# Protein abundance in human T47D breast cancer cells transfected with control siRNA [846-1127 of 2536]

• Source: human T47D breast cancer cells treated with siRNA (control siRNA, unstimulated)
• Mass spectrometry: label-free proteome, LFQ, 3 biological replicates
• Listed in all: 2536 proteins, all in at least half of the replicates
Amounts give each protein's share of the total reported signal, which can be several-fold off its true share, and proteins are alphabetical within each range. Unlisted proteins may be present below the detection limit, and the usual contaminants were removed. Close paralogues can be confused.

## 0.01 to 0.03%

| gene name | accession | protein name |
| --- | --- | --- |
| ABHD14B | Q96IU4 | Putative protein-lysine deacylase ABHD14B |
| ACOX1 | Q15067 | Peroxisomal acyl-coenzyme A oxidase 1 |
| ACSS2 | Q9NR19 | Acetyl-coenzyme A synthetase, cytoplasmic |
| ACTL6A | O96019 | Actin-like protein 6A |
| ADAR | P55265 | Double-stranded RNA-specific adenosine deaminase |
| AGL | P35573 | Glycogen debranching enzyme |
| AIMP2 | Q13155 | Aminoacyl tRNA synthase complex-interacting multifunctional protein 2 |
| AK3 | Q9UIJ7 | GTP:AMP phosphotransferase AK3, mitochondrial |
| AKR7A2 | O43488 | Aflatoxin B1 aldehyde reductase member 2 |
| ALDH2 | P05091 | Aldehyde dehydrogenase, mitochondrial |
| ANP32E | Q9BTT0 | Acidic leucine-rich nuclear phosphoprotein 32 family member E |
| AP1B1 | Q10567 | AP-1 complex subunit beta-1 |
| AP1G1 | O43747 | AP-1 complex subunit gamma-1 |
| AP1M1 | Q9BXS5 | AP-1 complex subunit mu-1 |
| AP2M1 | Q96CW1 | AP-2 complex subunit mu |
| AP3B1 | O00203 | AP-3 complex subunit beta-1 |
| APEH | P13798 | Acylamino-acid-releasing enzyme |
| ARL6IP5 | O75915 | PRA1 family protein 3 |
| ARPC1B | O15143 | Actin-related protein 2/3 complex subunit 1B |
| ARPC5 | O15511 | Actin-related protein 2/3 complex subunit 5 |
| ASPH | Q12797 | Aspartyl/asparaginyl beta-hydroxylase |
| ATP5F1D | P30049 | ATP synthase F(1) complex subunit delta, mitochondrial |
| ATP5ME | P56385 | ATP synthase F(0) complex subunit e, mitochondrial |
| ATP6V1B2 | P21281 | V-type proton ATPase subunit B, brain isoform |
| ATXN10 | Q9UBB4 | Ataxin-10 |
| BAG6 | P46379 | Large proline-rich protein BAG6 |
| BCAM | P50895 | Basal cell adhesion molecule |
| BCCIP | Q9P287 | BRCA2 and CDKN1A-interacting protein |
| BRIX1 | Q8TDN6 | Ribosome biogenesis protein BRX1 homolog |
| BTF3L4 | Q96K17 | Transcription factor BTF3 homolog 4 |
| BZW2 | Q9Y6E2 | eIF5-mimic protein 1 |
| CAPN2 | P17655 | Calpain-2 catalytic subunit |
| CARS1 | P49589 | Cysteine--tRNA ligase, cytoplasmic |
| CC2D1A | Q6P1N0 | Coiled-coil and C2 domain-containing protein 1A |
| CCAR1 | Q8IX12 | Cell division cycle and apoptosis regulator protein 1 |
| CCAR2 | Q8N163 | Cell cycle and apoptosis regulator protein 2 |
| CCDC124 | Q96CT7 | Coiled-coil domain-containing protein 124 |
| CDK2 | P24941 | Cyclin-dependent kinase 2 |
| CDV3 | Q9UKY7 | Protein CDV3 homolog |
| CHMP4B | Q9H444 | Charged multivesicular body protein 4b |
| CHORDC1 | Q9UHD1 | Cysteine and histidine-rich domain-containing protein 1 |
| CLIC4 | Q9Y696 | Chloride intracellular channel protein 4 |
| CLNS1A | P54105 | Methylosome subunit pICln |
| CLPB | Q9H078 | Mitochondrial disaggregase |
| CLTB | P09497 | Clathrin light chain B |
| CNOT1 | A5YKK6 | CCR4-NOT transcription complex subunit 1 |
| CNP | P09543 | 2',3'-cyclic-nucleotide 3'-phosphodiesterase |
| COASY | Q13057 | Bifunctional coenzyme A synthase |
| COPS3 | Q9UNS2 | COP9 signalosome complex subunit 3 |
| COPS5 | Q92905 | COP9 signalosome complex subunit 5 |
| COPS6 | Q7L5N1 | COP9 signalosome complex subunit 6 |
| COPZ1 | P61923 | Coatomer subunit zeta-1 |
| CORO1B | Q9BR76 | Coronin-1B |
| CPNE1 | Q99829 | Copine-1 |
| CPNE3 | O75131 | Copine-3 |
| CPSF6 | Q16630 | Cleavage and polyadenylation specificity factor subunit 6 |
| CPT2 | P23786 | Carnitine O-palmitoyltransferase 2, mitochondrial |
| CRABP1 | P29762 | Cellular retinoic acid-binding protein 1 |
| CRKL | P46109 | Crk-like protein |
| CSNK2B | P67870 | Casein kinase II subunit beta |
| CTNND1 | O60716 | Catenin delta-1 |
| CTSB | P07858 | Cathepsin B |
| CTSD | P07339 | Cathepsin D |
| CUL2 | Q13617 | Cullin-2 |
| CYB5B | O43169 | Cytochrome b5 type B |
| DAZAP1 | Q96EP5 | DAZ-associated protein 1 |
| DBN1 | Q16643 | Drebrin |
| DBNL | Q9UJU6 | Drebrin-like protein |
| DCPS | Q96C86 | m7GpppX diphosphatase |
| DDX23 | Q9BUQ8 | Probable ATP-dependent RNA helicase DDX23 |
| DFFA | O00273 | DNA fragmentation factor subunit alpha |
| DNAJA2 | O60884 | DnaJ homolog subfamily A member 2 |
| DNAJC8 | O75937 | DnaJ homolog subfamily C member 8 |
| DNM2 | P50570 | Dynamin-2 |
| DNMT1 | P26358 | DNA (cytosine-5)-methyltransferase 1 |
| DNPH1 | O43598 | 5-hydroxymethyl-dUMP N-hydrolase |
| DYNC1I2 | Q13409 | Cytoplasmic dynein 1 intermediate chain 2 |
| DYNC1LI2 | O43237 | Cytoplasmic dynein 1 light intermediate chain 2 |
| DYNLRB1 | Q9NP97 | Dynein light chain roadblock-type 1 |
| ECPAS | Q5VYK3 | Proteasome adapter and scaffold protein ECM29 |
| EDC4 | Q6P2E9 | Enhancer of mRNA-decapping protein 4 |
| EGFR | P00533 | Epidermal growth factor receptor |
| EIF1AX/EIF1AY | P47813 | Eukaryotic translation initiation factor 1A, X-chromosomal |
| EIF2B2 | P49770 | Translation initiation factor eIF2B subunit beta |
| EIF3H | O15372 | Eukaryotic translation initiation factor 3 subunit H |
| ELAVL1 | Q15717 | ELAV-like protein 1 |
| ELP1 | O95163 | Elongator complex protein 1 |
| EPS15L1 | Q9UBC2 | Epidermal growth factor receptor substrate 15-like 1 |
| FAM162A | Q96A26 | Protein FAM162A |
| FAM50A | Q14320 | Protein FAM50A |
| FAM98B | Q52LJ0 | Protein FAM98B |
| FKBP2 | P26885 | Peptidyl-prolyl cis-trans isomerase FKBP2 |
| FLII | Q13045 | Protein flightless-1 homolog |
| GATD3 | P0DPI2 | Glutamine amidotransferase-like class 1 domain-containing protein 3, mitochondrial |
| GDI1 | P31150 | Rab GDP dissociation inhibitor alpha |
| GEMIN5 | Q8TEQ6 | Gem-associated protein 5 |
| GET3 | O43681 | ATPase GET3 |
| GGCT | O75223 | Gamma-glutamylcyclotransferase |
| GLOD4 | Q9HC38 | Glyoxalase domain-containing protein 4 |
| GPS1 | Q13098 | COP9 signalosome complex subunit 1 |
| GRB2 | P62993 | Growth factor receptor-bound protein 2 |
| GSN | P06396 | Gelsolin |
| GSS | P48637 | Glutathione synthetase |
| H1-10 | Q92522 | Histone H1.10 |
| H2BC13/H2BC14/H2BC15/… | Q99880 | Histone H2B type 1-L |
| HACD3 | Q9P035 | Very-long-chain (3R)-3-hydroxyacyl-CoA dehydratase 3 |
| HLA-A | P04439 | HLA class I histocompatibility antigen, A alpha chain |
| HNRNPH3 | P31942 | Heterogeneous nuclear ribonucleoprotein H3 |
| HSPE1 | P61604 | 10 kDa heat shock protein, mitochondrial |
| HSPH1 | Q92598 | Heat shock protein 105 kDa |
| HTATSF1 | O43719 | 17S U2 SnRNP complex component HTATSF1 |
| IDH3B | O43837 | Isocitrate dehydrogenase [NAD] subunit beta, mitochondrial |
| IGF2R | P11717 | Cation-independent mannose-6-phosphate receptor |
| ILK | Q13418 | Scaffold protein ILK |
| ILVBL | A1L0T0 | 2-hydroxyacyl-CoA lyase 2 |
| IMPA2 | O14732 | Inositol monophosphatase 2 |
| IPO4 | Q8TEX9 | Importin-4 |
| IPO9 | Q96P70 | Importin-9 |
| ITPA | Q9BY32 | Inosine triphosphate pyrophosphatase |
| ITPR1 | Q14643 | Inositol 1,4,5-trisphosphate-gated calcium channel ITPR1 |
| JPT2 | Q9H910 | Jupiter microtubule associated homolog 2 |
| KIFC1 | Q9BW19 | Kinesin-like protein KIFC1 |
| LAMP2 | P13473 | Lysosome-associated membrane glycoprotein 2 |
| LRBA | P50851 | Lipopolysaccharide-responsive and beige-like anchor protein |
| LRRC40 | Q9H9A6 | Leucine-rich repeat-containing protein 40 |
| MANF | P55145 | Mesencephalic astrocyte-derived neurotrophic factor |
| MAP2K1 | Q02750 | Dual specificity mitogen-activated protein kinase kinase 1 |
| MAP2K2 | P36507 | Dual specificity mitogen-activated protein kinase kinase 2 |
| MAPK1 | P28482 | Mitogen-activated protein kinase 1 |
| MCTS1 | Q9ULC4 | Malignant T-cell-amplified sequence 1 |
| ME1 | P48163 | NADP-dependent malic enzyme |
| MOCOS | Q96EN8 | Molybdenum cofactor sulfurase |
| MPST | P25325 | 3-mercaptopyruvate sulfurtransferase |
| MRE11 | P49959 | Double-strand break repair protein MRE11 |
| MRI1 | Q9BV20 | Methylthioribose-1-phosphate isomerase |
| MTA2 | O94776 | Metastasis-associated protein MTA2 |
| MTHFD2 | P13995 | Bifunctional methylenetetrahydrofolate dehydrogenase/cyclohydrolase, mitochondrial |
| MYBBP1A | Q9BQG0 | Myb-binding protein 1A |
| MYL12A/MYL12B | P19105 | Myosin regulatory light chain 12A |
| MYO1E | Q12965 | Unconventional myosin-Ie |
| NAA50 | Q9GZZ1 | N-alpha-acetyltransferase 50 |
| NAE1 | Q13564 | NEDD8-activating enzyme E1 regulatory subunit |
| NAPA | P54920 | Alpha-soluble NSF attachment protein |
| NCAPD2 | Q15021 | Condensin complex subunit 1 |
| NCBP1 | Q09161 | Nuclear cap-binding protein subunit 1 |
| NDRG1 | Q92597 | Protein NDRG1 |
| NDUFA5 | Q16718 | NADH dehydrogenase [ubiquinone] 1 alpha subcomplex subunit 5 |
| NDUFA8 | P51970 | NADH dehydrogenase [ubiquinone] 1 alpha subcomplex subunit 8 |
| NDUFA9 | Q16795 | NADH dehydrogenase [ubiquinone] 1 alpha subcomplex subunit 9, mitochondrial |
| NDUFAB1 | O14561 | Acyl carrier protein, mitochondrial |
| NDUFB10 | O96000 | NADH dehydrogenase [ubiquinone] 1 beta subcomplex subunit 10 |
| NDUFB11 | Q9NX14 | NADH dehydrogenase [ubiquinone] 1 beta subcomplex subunit 11, mitochondrial |
| NDUFS2 | O75306 | NADH dehydrogenase [ubiquinone] iron-sulfur protein 2, mitochondrial |
| NEDD8 | Q15843 | Ubiquitin-like protein NEDD8 |
| NHERF1 | O14745 | Na(+)/H(+) exchange regulatory cofactor NHE-RF1 |
| NNMT | P40261 | Nicotinamide N-methyltransferase |
| NUP210 | Q8TEM1 | Nuclear pore membrane glycoprotein 210 |
| OAT | P04181 | Ornithine aminotransferase, mitochondrial |
| OGA | O60502 | Protein O-GlcNAcase |
| OSBP | P22059 | Oxysterol-binding protein 1 |
| PAFAH1B1 | P43034 | Platelet-activating factor acetylhydrolase IB subunit beta |
| PAPSS1 | O43252 | Bifunctional 3'-phosphoadenosine 5'-phosphosulfate synthase 1 |
| PDAP1 | Q13442 | 28 kDa heat- and acid-stable phosphoprotein |
| PDHA1 | P08559 | Pyruvate dehydrogenase E1 component subunit alpha, somatic form, mitochondrial |
| PDLIM1 | O00151 | PDZ and LIM domain protein 1 |
| PDS5A | Q29RF7 | Sister chromatid cohesion protein PDS5 homolog A |
| PFDN5 | Q99471 | Prefoldin subunit 5 |
| PFKFB2 | O60825 | 6-phosphofructo-2-kinase/fructose-2,6-bisphosphatase 2 |
| PGAM5 | Q96HS1 | Serine/threonine-protein phosphatase PGAM5, mitochondrial |
| PGM2 | Q96G03 | Phosphopentomutase |
| PGRMC2 | O15173 | Membrane-associated progesterone receptor component 2 |
| PIN1 | Q13526 | Peptidyl-prolyl cis-trans isomerase NIMA-interacting 1 |
| PITRM1 | Q5JRX3 | Presequence protease, mitochondrial |
| PLAA | Q9Y263 | Phospholipase A-2-activating protein |
| PLOD1 | Q02809 | Procollagen-lysine,2-oxoglutarate 5-dioxygenase 1 |
| PLS1 | Q14651 | Plastin-1 |
| PMM2 | O15305 | Phosphomannomutase 2 |
| PMPCB | O75439 | Mitochondrial-processing peptidase subunit beta |
| PMVK | Q15126 | Phosphomevalonate kinase |
| POLD1 | P28340 | DNA polymerase delta catalytic subunit |
| PON2 | Q15165 | Serum paraoxonase/arylesterase 2 |
| POR | P16435 | NADPH--cytochrome P450 reductase |
| PPAT | Q06203 | Amidophosphoribosyltransferase |
| PPID | Q08752 | Peptidyl-prolyl cis-trans isomerase D |
| PPP2R2A | P63151 | Serine/threonine-protein phosphatase 2A 55 kDa regulatory subunit B alpha isoform |
| PPP2R5D | Q14738 | Serine/threonine-protein phosphatase 2A 56 kDa regulatory subunit delta isoform |
| PRKAR2A | P13861 | cAMP-dependent protein kinase type II-alpha regulatory subunit |
| PRPF4 | O43172 | U4/U6 small nuclear ribonucleoprotein Prp4 |
| PRRC1 | Q96M27 | Protein PRRC1 |
| PSAP | P07602 | Prosaposin |
| PSMD8 | P48556 | 26S proteasome non-ATPase regulatory subunit 8 |
| PSMD9 | O00233 | 26S proteasome non-ATPase regulatory subunit 9 |
| PTPRF | P10586 | Receptor-type tyrosine-protein phosphatase F |
| RAB10 | P61026 | Ras-related protein Rab-10 |
| RAB5C | P51148 | Ras-related protein Rab-5C |
| RAD50 | Q92878 | DNA repair protein RAD50 |
| RANBP2 | P49792 | E3 SUMO-protein ligase RanBP2 |
| RAP2C | Q9Y3L5 | Ras-related protein Rap-2c |
| RBM12 | Q9NTZ6 | RNA-binding protein 12 |
| RBM8A | Q9Y5S9 | RNA-binding protein 8A |
| RCC1 | P18754 | Regulator of chromosome condensation |
| RCN2 | Q14257 | Reticulocalbin-2 |
| REEP5 | Q00765 | Receptor expression-enhancing protein 5 |
| RFC4 | P35249 | Replication factor C subunit 4 |
| RFC5 | P40937 | Replication factor C subunit 5 |
| RHEB | Q15382 | GTP-binding protein Rheb |
| RPA1 | P27694 | Replication protein A 70 kDa DNA-binding subunit |
| RPE | Q96AT9 | Ribulose-phosphate 3-epimerase |
| RPL37A | P61513 | Large ribosomal subunit protein eL43 |
| RPS27A | P62979 | Ubiquitin-ribosomal protein eS31 fusion protein |
| RRBP1 | Q9P2E9 | Ribosome-binding protein 1 |
| RRM2 | P31350 | Ribonucleoside-diphosphate reductase subunit M2 |
| SCAMP3 | O14828 | Secretory carrier-associated membrane protein 3 |
| SCARB2 | Q14108 | Lysosome membrane protein 2 |
| SCCPDH | Q8NBX0 | Saccharopine dehydrogenase-like oxidoreductase |
| SEC11A | P67812 | Signal peptidase complex catalytic subunit SEC11A |
| SEC24A | O95486 | Protein transport protein Sec24A |
| SEC63 | Q9UGP8 | Translocation protein SEC63 homolog |
| SEPHS1 | P49903 | Selenide, water dikinase 1 |
| SEPTIN11 | Q9NVA2 | Septin-11 |
| SERPINB1 | P30740 | Leukocyte elastase inhibitor |
| SF3A3 | Q12874 | Splicing factor 3A subunit 3 |
| SHTN1 | A0MZ66 | Shootin-1 |
| SKIC8 | Q9GZS3 | Superkiller complex protein 8 |
| SLC1A5 | Q15758 | Neutral amino acid transporter B(0) |
| SLC25A1 | P53007 | Tricarboxylate transport protein, mitochondrial |
| SLC25A10 | Q9UBX3 | Mitochondrial dicarboxylate carrier |
| SLC25A4 | P12235 | ADP/ATP translocase 1 |
| SLC38A2 | Q96QD8 | Sodium-coupled neutral amino acid symporter 2 |
| SLK | Q9H2G2 | STE20-like serine/threonine-protein kinase |
| SMC1A | Q14683 | Structural maintenance of chromosomes protein 1A |
| SMC3 | Q9UQE7 | Structural maintenance of chromosomes protein 3 |
| SNCA | P37840 | Alpha-synuclein |
| SNRPA1 | P09661 | U2 small nuclear ribonucleoprotein A' |
| SNX1 | Q13596 | Sorting nexin-1 |
| SNX3 | O60493 | Sorting nexin-3 |
| SNX6 | Q9UNH7 | Sorting nexin-6 |
| SOAT1 | P35610 | Sterol O-acyltransferase 1 |
| SORD | Q00796 | Sorbitol dehydrogenase |
| SPCS2 | Q15005 | Signal peptidase complex subunit 2 |
| SRP54 | P61011 | Signal recognition particle subunit SRP54 |
| SRP68 | Q9UHB9 | Signal recognition particle subunit SRP68 |
| SRPRA | P08240 | Signal recognition particle receptor subunit alpha |
| SRSF6 | Q13247 | Serine/arginine-rich splicing factor 6 |
| STT3A | P46977 | Dolichyl-diphosphooligosaccharide--protein glycosyltransferase subunit STT3A |
| SURF4 | O15260 | Surfeit locus protein 4 |
| SWAP70 | Q9UH65 | Switch-associated protein 70 |
| SYAP1 | Q96A49 | Synapse-associated protein 1 |
| TBCD | Q9BTW9 | Tubulin-specific chaperone D |
| TCEA1 | P23193 | Transcription elongation factor A protein 1 |
| TES | Q9UGI8 | Testin |
| TIMM13 | Q9Y5L4 | Mitochondrial import inner membrane translocase subunit Tim13 |
| TMCO1 | Q9UM00 | Calcium load-activated calcium channel |
| TMEM33 | P57088 | Transmembrane protein 33 |
| TMOD3 | Q9NYL9 | Tropomodulin-3 |
| TMPO | P42166 | Lamina-associated polypeptide 2, isoform alpha |
| TMX1 | Q9H3N1 | Thioredoxin-related transmembrane protein 1 |
| TOMM22 | Q9NS69 | Mitochondrial import receptor subunit TOM22 homolog |
| TOMM34 | Q15785 | Mitochondrial import receptor subunit TOM34 |
| TRIP13 | Q15645 | Pachytene checkpoint protein 2 homolog |
| TRMT10C | Q7L0Y3 | tRNA methyltransferase 10 homolog C |
| TRMT112 | Q9UI30 | Multifunctional methyltransferase subunit TRM112-like protein |
| TSNAX | Q99598 | Translin-associated protein X |
| TUBA1C | Q9BQE3 | Tubulin alpha-1C chain |
| TUBG1/TUBG2 | P23258 | Tubulin gamma-1 chain |
| UBA6 | A0AVT1 | Ubiquitin-like modifier-activating enzyme 6 |
| UBE2M | P61081 | NEDD8-conjugating enzyme Ubc12 |
| UBE2V1 | Q13404 | Ubiquitin-conjugating enzyme E2 variant 1 |
| UBQLN1 | Q9UMX0 | Ubiquilin-1 |
| UBQLN2 | Q9UHD9 | Ubiquilin-2 |
| UQCRFS1/UQCRFS1P1 | P47985 | Cytochrome b-c1 complex subunit Rieske, mitochondrial |
| UQCRQ | O14949 | Cytochrome b-c1 complex subunit 8 |
| USP10 | Q14694 | Ubiquitin carboxyl-terminal hydrolase 10 |
| USP7 | Q93009 | Ubiquitin carboxyl-terminal hydrolase 7 |
| VAPA | Q9P0L0 | Vesicle-associated membrane protein-associated protein A |
| VAPB | O95292 | Vesicle-associated membrane protein-associated protein B/C |
| VBP1 | P61758 | Prefoldin subunit 3 |
| VTA1 | Q9NP79 | Vacuolar protein sorting-associated protein VTA1 homolog |
| XPNPEP1 | Q9NQW7 | Xaa-Pro aminopeptidase 1 |
| XPO5 | Q9HAV4 | Exportin-5 |
| ZMPSTE24 | O75844 | CAAX prenyl protease 1 homolog |
| ZNF207 | O43670 | BUB3-interacting and GLEBS motif-containing protein ZNF207 |